## KOG1 (Target of rapamycin complex 1 subunit KOG1) in Saccharomyces cerevisiae [P38873]

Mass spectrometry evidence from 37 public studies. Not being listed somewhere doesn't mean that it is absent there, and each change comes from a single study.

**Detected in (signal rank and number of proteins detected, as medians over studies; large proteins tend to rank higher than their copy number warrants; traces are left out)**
- cultured cells [rank 2200 of 3800 (24 studies, middle half 2000 to 2400)]

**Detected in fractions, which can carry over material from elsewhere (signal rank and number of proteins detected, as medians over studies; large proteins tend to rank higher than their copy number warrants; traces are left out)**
- cultured cells, vacuoles [rank 42 of 1200 (3 studies, 39 to 120)]
- cultured cells, vacuolar membrane [rank 300 of 2600 (1 study)]
- cultured cells, chromatin [rank 650 of 4300 (2 studies, 580 to 710)]
- cultured cells, nucleus [rank 820 of 3400 (1 study)]

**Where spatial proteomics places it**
- vacuole [yeast cells]

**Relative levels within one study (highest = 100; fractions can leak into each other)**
- fractions of cultured cells: 6,000 g pellet 100, 3,000 g pellet 52, 12,000 g pellet 49, 1,000 g pellet 37, down to 78,000 g pellet 1

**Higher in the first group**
- wild-type Saccharomyces cerevisiae cells grown in SCD medium | tunicamycin (4 h) vs untreated | 1.9x (n=4)
- Saccharomyces cerevisiae chemostat cultures at dilution rate 0.2 per hour | nitrogen limitation (C/N 30) vs carbon limitation | 1.4x (n=2)
- Saccharomyces cerevisiae chemostat cultures at dilution rate 0.2 per hour | nitrogen limitation (C/N 50) vs carbon limitation | 1.5x (n=2)
- whole-cell homogenate of Saccharomyces cerevisiae (strain SSY122) cells grown in SCD medium | 8 mM DTT (2 h) vs untreated | 1.7x (n=3)

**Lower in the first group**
- clarified lysate of Saccharomyces cerevisiae BY4742 cells from log-phase culture | desiccated and rehydrated soluble fraction vs total lysate | 2.2x (n=3)

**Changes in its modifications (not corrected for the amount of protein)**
- S1045 phosphorylation (P38873): Saccharomyces cerevisiae wild-type cells grown in synthetic dextrose complete medium | nitrogen starvation vs exponential growth, wild type | 1.5x higher (n=6)
- S478 phosphorylation (P38873): Saccharomyces cerevisiae cells grown in synthetic dextrose complete medium | rapamycin for 1 h vs untreated, in npr1 deletion cells | 1.7x higher (n=3)
- S491 phosphorylation (P38873): Saccharomyces cerevisiae cells grown in synthetic dextrose complete medium | rapamycin for 1 h vs untreated, in npr1 deletion cells | 3x lower (n=3)
- S491 phosphorylation (P38873): Saccharomyces cerevisiae wild-type cells grown in synthetic dextrose complete medium | nitrogen starvation vs exponential growth, wild type | 5.7x lower (n=6)
- T481 phosphorylation (P38873): Saccharomyces cerevisiae wild-type cells grown in synthetic dextrose complete medium | nitrogen starvation vs exponential growth, wild type | 1.7x lower (n=6)